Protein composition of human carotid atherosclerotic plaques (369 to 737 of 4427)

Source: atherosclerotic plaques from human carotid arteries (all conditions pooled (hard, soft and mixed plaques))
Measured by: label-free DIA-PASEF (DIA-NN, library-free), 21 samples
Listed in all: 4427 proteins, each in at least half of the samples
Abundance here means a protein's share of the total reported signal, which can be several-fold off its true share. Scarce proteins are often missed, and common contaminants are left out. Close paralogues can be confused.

369. CAPZB [P47756] | 0.042%
370. RPS6 [P62753] | 0.042%
371. TPI1 [P60174] | 0.042%
372. UTRN [P46939] | 0.041%
373. HSPE1 [P61604] | 0.041%
374. TINAGL1 [Q9GZM7] | 0.041%
375. IGLV1-47 [P01700] | 0.041%
376. TMSB4X [P62328] | 0.041%
377. NSF [P46459] | 0.041%
378. AKR1B1 [P15121] | 0.041%
379. CRYAB [P02511] | 0.04%
380. COL15A1 [P39059] | 0.04%
381. SEPTIN2 [Q15019] | 0.04%
382. PCOLCE [Q15113] | 0.04%
383. LMOD1 [P29536] | 0.04%
384. RPS15A [P62244] | 0.04%
385. GPC6 [Q9Y625] | 0.04%, detected in 19 of 21
386. ITGB2 [P05107] | 0.04%
387. ESD [P10768] | 0.04%
388. PSME1 [Q06323] | 0.039%
389. RPL13A [P40429] | 0.039%
390. AZGP1 [P25311] | 0.039%
391. PCYOX1 [Q9UHG3] | 0.039%
392. RPL18 [Q07020] | 0.039%
393. CLTCL1/CLTC [P53675] | 0.039%
394. C1R [P00736] | 0.038%
395. SERPINB1 [P30740] | 0.038%
396. TPP1 [O14773] | 0.038%
397. LTF [P02788] | 0.038%
398. PCBP1 [Q15365] | 0.038%
399. XRCC6 [P12956] | 0.038%
400. GYG1 [P46976] | 0.038%
401. CTSS [P25774] | 0.038%
402. SELENBP1 [Q13228] | 0.038%
403. CCT5 [P48643] | 0.038%
404. PSMA1 [P25786] | 0.038%
405. ARF1 [P84077] | 0.038%
406. TMEM109 [Q9BVC6] | 0.038%
407. PGM5 [Q15124] | 0.037%
408. CD47 [Q08722] | 0.037%
409. EEF1G [P26641] | 0.037%
410. CAVIN3 [Q969G5] | 0.037%
411. LMCD1 [Q9NZU5] | 0.037%
412. RAB2A/RAB2B [P61019] | 0.037%
413. ITGAV [P06756] | 0.036%
414. SLC2A1 [P11166] | 0.036%
415. HADHB [P55084] | 0.036%
416. PRPSAP1 [Q14558] | 0.036%
417. PTGIS [Q16647] | 0.036%
418. LRP1 [Q07954] | 0.036%
419. ARHGAP35 [Q9NRY4] | 0.036%
420. ACTR3 [P61158] | 0.036%
421. CAV1 [Q03135] | 0.036%
422. CA2 [P00918] | 0.036%
423. FCGBP [Q9Y6R7] | 0.036%
424. CRP [P02741] | 0.036%
425. MYLK4 [Q86YV6] | 0.036%
426. CBR3 [O75828] | 0.036%
427. CUTA [O60888] | 0.035%
428. RPN1 [P04843] | 0.035%
429. SMTN [P53814] | 0.035%
430. ARHGDIA [P52565] | 0.035%
431. ABI3BP [Q7Z7G0] | 0.035%
432. PARVA [Q9NVD7] | 0.035%
433. RPLP2 [P05387] | 0.035%
434. PAFAH1B2 [P68402] | 0.035%
435. MYO1C [O00159] | 0.035%
436. GNG12 [Q9UBI6] | 0.035%
437. CTSG [P08311] | 0.035%
438. COL5A1 [P20908] | 0.035%
439. ARHGAP1 [Q07960] | 0.035%
440. LAP3 [P28838] | 0.034%
441. IGKV2D-29 [A0A075B6S2] | 0.034%
442. SAA4 [P35542] | 0.034%
443. RPS24 [P62847] | 0.034%
444. RHOC/RHOA [P08134] | 0.034%
445. F12 [P00748] | 0.034%
446. MMP9 [P14780] | 0.034%
447. MVP [Q14764] | 0.034%
448. ARPC1B [O15143] | 0.034%
449. RPS9 [P46781] | 0.034%
450. ORM2 [P19652] | 0.034%
451. RPS11 [P62280] | 0.034%
452. TNS1 [Q9HBL0] | 0.034%
453. PALLD [Q8WX93] | 0.034%
454. H2AZ1/H2AZ2 [P0C0S5] | 0.033%
455. TPM2 [P07951] | 0.033%
456. RPL27 [P61353] | 0.033%
457. IGKV3D-15 [A0A087WSY6] | 0.033%
458. EDIL3 [O43854] | 0.033%
459. ERP29 [P30040] | 0.033%
460. HNRNPC [P07910] | 0.032%
461. RAB7A [P51149] | 0.032%
462. IGLV8-61 [A0A075B6I0] | 0.032%, detected in 20 of 21
463. TUBAL3/TUBA4A/TUBA1C/… [A6NHL2] | 0.032%
464. KPNB1 [Q14974] | 0.032%
465. EPN1 [Q9Y6I3] | 0.032%
466. SLC25A6 [P12236] | 0.032%
467. RPL34 [P49207] | 0.031%
468. NT5E [P21589] | 0.031%
469. DAD1 [P61803] | 0.031%
470. IGFBP3 [P17936] | 0.031%
471. HADHA [P40939] | 0.031%
472. NNMT [P40261] | 0.031%
473. EEF1B2 [P24534] | 0.031%
474. NID1 [P14543] | 0.031%
475. NAGK [Q9UJ70] | 0.031%
476. EPHX1 [P07099] | 0.031%
477. MYO1D [O94832] | 0.031%
478. NCL [P19338] | 0.031%
479. IGHV3-30/IGHV3-30-5 [P01768] | 0.031%
480. HAPLN1 [P10915] | 0.031%
481. DDOST [P39656] | 0.031%
482. CALU [O43852] | 0.031%
483. RPN2 [P04844] | 0.03%
484. HLA-A [P04439] | 0.03%
485. RPL12 [P30050] | 0.03%
486. G6PD [P11413] | 0.03%
487. ST13 [P50502] | 0.03%
488. SERPINB6 [P35237] | 0.03%
489. GANAB [Q14697] | 0.03%
490. TNXB [P22105] | 0.03%
491. CPXM2 [Q8N436] | 0.03%
492. CD36 [P16671] | 0.03%
493. RPL10A [P62906] | 0.03%
494. VAT1 [Q99536] | 0.03%
495. LAMC1 [P11047] | 0.03%
496. MT-CO2 [P00403] | 0.03%
497. RPS2 [P15880] | 0.03%
498. EIF2S3 [P41091] | 0.03%
499. ITGA1 [P56199] | 0.03%
500. RPL13 [P26373] | 0.03%
501. PDCD6IP [Q8WUM4] | 0.03%
502. SEPTIN7 [Q16181] | 0.03%
503. MDH2 [P40926] | 0.03%
504. RPS16 [P62249] | 0.03%
505. MDH1 [P40925] | 0.03%
506. ELANE [P08246] | 0.029%
507. AHCY [P23526] | 0.029%
508. CD9 [P21926] | 0.029%
509. FBN1 [P35555] | 0.029%
510. CRTAC1 [Q9NQ79] | 0.029%
511. ASAH1 [Q13510] | 0.029%
512. APRT [P07741] | 0.029%
513. CNN2 [Q99439] | 0.029%
514. IMPDH2 [P12268] | 0.029%
515. GAS6 [Q14393] | 0.029%
516. ATP5F1C [P36542] | 0.029%
517. SSR1 [P43307] | 0.029%
518. PTMA [P06454] | 0.029%
519. SORBS2 [O94875] | 0.029%
520. EEF1D [P29692] | 0.029%
521. RPL7A [P62424] | 0.029%
522. APOC2 [P02655] | 0.028%
523. CFI [P05156] | 0.028%
524. ANXA11 [P50995] | 0.028%
525. PRKG1 [Q13976] | 0.028%
526. PFKL [P17858] | 0.028%
527. FERMT3 [Q86UX7] | 0.028%
528. CTHRC1 [Q96CG8] | 0.028%
529. TXNDC5 [Q8NBS9] | 0.028%
530. ITIH5 [Q86UX2] | 0.027%
531. IGFBP5 [P24593] | 0.027%
532. RAB1A [P62820] | 0.027%
533. BCAP31 [P51572] | 0.027%
534. PCOLCE2 [Q9UKZ9] | 0.027%
535. HK1 [P19367] | 0.027%
536. PLA2G2A [P14555] | 0.027%
537. HNRNPU [Q00839] | 0.027%
538. FKBP1A [P62942] | 0.027%
539. RPL30 [P62888] | 0.027%
540. CD59 [P13987] | 0.027%
541. QSOX1 [O00391] | 0.027%
542. ALDH1B1 [P30837] | 0.027%
543. NUTF2 [P61970] | 0.027%
544. OMD [Q99983] | 0.027%
545. THY1 [P04216] | 0.026%
546. PLOD1 [Q02809] | 0.026%
547. ARF4 [P18085] | 0.026%
548. RTN4 [Q9NQC3] | 0.026%
549. AP2A1 [O95782] | 0.026%
550. APOC3 [P02656] | 0.026%
551. PGRMC1 [O00264] | 0.026%
552. HP1BP3 [Q5SSJ5] | 0.026%
553. YWHAE [P62258] | 0.026%
554. PHB2 [Q99623] | 0.026%
555. MCAM [P43121] | 0.026%
556. BLVRA [P53004] | 0.026%
557. HSD17B12 [Q53GQ0] | 0.026%
558. PSMB2 [P49721] | 0.026%
559. ANXA7 [P20073] | 0.026%
560. LTBP1 [Q14766] | 0.025%
561. GDI2 [P50395] | 0.025%
562. RAC2 [P15153] | 0.025%
563. APOL1 [O14791] | 0.025%
564. SFXN3 [Q9BWM7] | 0.025%
565. DDX1 [Q92499] | 0.025%
566. RPL14 [P50914] | 0.025%
567. ARL6IP5 [O75915] | 0.025%
568. SLC25A5 [P05141] | 0.025%
569. SPG11 [Q96JI7] | 0.025%, detected in 16 of 21
570. CD109 [Q6YHK3] | 0.025%
571. RAB6A/RAB6B [P20340] | 0.025%
572. PDLIM2 [Q96JY6] | 0.025%
573. DYNC1H1 [Q14204] | 0.025%
574. ATL3 [Q6DD88] | 0.025%
575. RPL26/RPL26L1 [P61254] | 0.025%
576. HSPA9 [P38646] | 0.025%
577. MACROH2A1 [O75367] | 0.025%
578. LOXL1 [Q08397] | 0.024%
579. RPS18 [P62269] | 0.024%
580. ECM1 [Q16610] | 0.024%
581. AP2M1 [Q96CW1] | 0.024%
582. IGHV3-9/IGHV3-43D [P01782] | 0.024%
583. RPS25 [P62851] | 0.024%
584. STAB1 [Q9NY15] | 0.024%
585. CSRP2 [Q16527] | 0.024%
586. ATP6V1A [P38606] | 0.024%
587. UGP2 [Q16851] | 0.024%
588. RPL10 [P27635] | 0.024%
589. SH3BGRL [O75368] | 0.024%
590. APOF [Q13790] | 0.024%
591. ILK [Q13418] | 0.024%
592. CTTN [Q14247] | 0.024%
593. PDE5A [O76074] | 0.024%
594. HNRNPM [P52272] | 0.024%
595. TGFB1I1 [O43294] | 0.024%
596. PPT1 [P50897] | 0.024%
597. RPL29 [P47914] | 0.024%
598. BCAM [P50895] | 0.024%
599. EIF4A1 [P60842] | 0.023%
600. HSPD1 [P10809] | 0.023%
601. ANK1 [P16157] | 0.023%
602. CS [O75390] | 0.023%
603. PRDX5 [P30044] | 0.023%
604. TUFM [P49411] | 0.023%
605. LACTB [P83111] | 0.023%
606. PRSS23 [O95084] | 0.023%
607. MAP4 [P27816] | 0.023%
608. DCTN2 [Q13561] | 0.023%
609. CYCS [P99999] | 0.023%
610. GLUD1 [P00367] | 0.023%
611. MPO [P05164] | 0.023%
612. YWHAB [P31946] | 0.023%
613. CCT4 [P50991] | 0.023%
614. GPLD1 [P80108] | 0.023%
615. COTL1 [Q14019] | 0.023%
616. SDCBP [O00560] | 0.023%
617. MYH14 [Q7Z406] | 0.023%
618. CAPN1 [P07384] | 0.023%
619. RPL35 [P42766] | 0.023%
620. PLXDC2 [Q6UX71] | 0.023%
621. RPS4X [P62701] | 0.023%
622. SEC22B [O75396] | 0.023%
623. ATP5PO [P48047] | 0.022%
624. CTSK [P43235] | 0.022%
625. C1QTNF5 [Q9BXJ0] | 0.022%
626. XRCC5 [P13010] | 0.022%
627. SLC25A3 [Q00325] | 0.022%
628. MAPK1 [P28482] | 0.022%
629. YWHAH [Q04917] | 0.022%
630. LARS1 [Q9P2J5] | 0.022%
631. SUSD5 [O60279] | 0.022%
632. PDIA4 [P13667] | 0.022%
633. HINT1 [P49773] | 0.022%
634. COMT [P21964] | 0.022%
635. RPL3 [P39023] | 0.022%
636. SNX18 [Q96RF0] | 0.022%
637. SOD1 [P00441] | 0.022%
638. RALY [Q9UKM9] | 0.021%
639. RPS28 [P62857] | 0.021%
640. COX5B [P10606] | 0.021%
641. TNFRSF11B [O00300] | 0.021%
642. RPS4Y1/RPS4X [P22090] | 0.021%
643. RPS7 [P62081] | 0.021%
644. SNRPB/SNRPN [P14678] | 0.021%
645. HNRNPA1 [P09651] | 0.021%
646. CBR1 [P16152] | 0.021%
647. RPL8 [P62917] | 0.021%
648. CCDC80 [Q76M96] | 0.021%
649. PDCD6 [O75340] | 0.021%
650. RPS26 [P62854] | 0.021%
651. ADIPOQ [Q15848] | 0.021%
652. OAF [Q86UD1] | 0.021%
653. TUBB2A/TUBB2B [Q13885] | 0.021%
654. VPS52 [Q8N1B4] | 0.021%
655. SAMHD1 [Q9Y3Z3] | 0.021%
656. HLA-DRB1 [P01911] | 0.021%, detected in 19 of 21
657. CCT2 [P78371] | 0.021%
658. PPP1CB [P62140] | 0.021%
659. PSMF1 [Q92530] | 0.02%
660. FSCN1 [Q16658] | 0.02%
661. RPS3A [P61247] | 0.02%
662. ARF6 [P62330] | 0.02%
663. NOMO2 [Q5JPE7] | 0.02%
664. RPS23 [P62266] | 0.02%
665. RTN3 [O95197] | 0.02%
666. PCBP2 [Q15366] | 0.02%
667. GLUL [P15104] | 0.02%
668. PDLIM5 [Q96HC4] | 0.02%
669. DDX47 [Q9H0S4] | 0.02%, detected in 17 of 21
670. MNDA [P41218] | 0.02%
671. NIBAN1 [Q9BZQ8] | 0.02%
672. RPL27A [P46776] | 0.02%
673. RTRAF [Q9Y224] | 0.02%
674. SYNGR2 [O43760] | 0.02%
675. SCARB2 [Q14108] | 0.02%
676. TMEM43 [Q9BTV4] | 0.02%
677. TNFSF13 [O75888] | 0.02%
678. ZYX [Q15942] | 0.02%
679. UBE2N [P61088] | 0.02%
680. RBP4 [P02753] | 0.02%
681. RPS12 [P25398] | 0.02%
682. ITGB5 [P18084] | 0.02%
683. AP2S1 [P53680] | 0.02%
684. ITIH3 [Q06033] | 0.02%
685. ANPEP [P15144] | 0.02%
686. VPS35 [Q96QK1] | 0.02%
687. ITM2B [Q9Y287] | 0.02%
688. SELENOP [P49908] | 0.02%
689. SQOR [Q9Y6N5] | 0.02%
690. TPSB2/TPSAB1 [P20231] | 0.02%
691. CAPZA2 [P47755] | 0.02%
692. AK1 [P00568] | 0.02%
693. SERPINA5 [P05154] | 0.019%
694. PPIC [P45877] | 0.019%
695. SFRP2 [Q96HF1] | 0.019%
696. TMOD3 [Q9NYL9] | 0.019%
697. FABP3 [P05413] | 0.019%
698. CORO1B [Q9BR76] | 0.019%
699. RPL9 [P32969] | 0.019%
700. DDAH2 [O95865] | 0.019%
701. YWHAG [P61981] | 0.019%
702. CAPN2 [P17655] | 0.019%
703. ESYT1 [Q9BSJ8] | 0.019%
704. SLC14A1 [Q13336] | 0.019%
705. ITGA8 [P53708] | 0.019%
706. PSMA2 [P25787] | 0.019%
707. NAMPT [P43490] | 0.019%
708. CFHR3/CFHR4 [Q02985] | 0.019%
709. PDLIM4 [P50479] | 0.019%
710. TMED9 [Q9BVK6] | 0.019%
711. IGHV3-72 [A0A0B4J1Y9] | 0.019%
712. CLIC4 [Q9Y696] | 0.019%
713. H1-3 [P16402] | 0.019%
714. H1-10 [Q92522] | 0.018%
715. RABL3 [Q5HYI8] | 0.018%, detected in 13 of 21
716. ARL8B [Q9NVJ2] | 0.018%
717. TXN [P10599] | 0.018%
718. CTSZ [Q9UBR2] | 0.018%
719. CD81 [P60033] | 0.018%
720. FLNB [O75369] | 0.018%
721. PLIN2 [Q99541] | 0.018%
722. CCT7 [Q99832] | 0.018%
723. VPS29 [Q9UBQ0] | 0.018%
724. ACTR1A [P61163] | 0.018%
725. PTGES3 [Q15185] | 0.018%
726. PRKACA/PRKACB [P17612] | 0.018%
727. CDH1 [P12830] | 0.018%
728. IGHV3-64D [A0A0J9YX35] | 0.018%
729. ENG [P17813] | 0.018%
730. NCSTN [Q92542] | 0.018%
731. FERMT2 [Q96AC1] | 0.018%
732. PTMS [P20962] | 0.018%
733. EFEMP2 [O95967] | 0.018%
734. IDE [P14735] | 0.018%
735. PSMA5 [P28066] | 0.018%
736. CFP [P27918] | 0.018%
737. LAMB2 [P55268] | 0.018%